Streptomyces coelicolor putative hydrolytic protein (SCO4256)

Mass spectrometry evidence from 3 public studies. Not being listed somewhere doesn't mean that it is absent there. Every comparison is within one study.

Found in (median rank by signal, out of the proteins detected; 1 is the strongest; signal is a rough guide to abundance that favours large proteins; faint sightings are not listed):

* cultured cells — no. 850 of 1700 (3 studies, 590 to 940)

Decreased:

* mycelium of Streptomyces coelicolor M1152 from batch fermentations vs mycelium of Streptomyces coelicolor M145 from batch fermentations; M1152 vs M145 at 33 h after inoculation: 3.9-fold (n=3)
* Streptomyces coelicolor A3(2) scbA deletion strains grown on solid 79NG medium; atrA overexpression vs empty vector, both in scbA deletion strain, 27 h: 3.9-fold (n=3)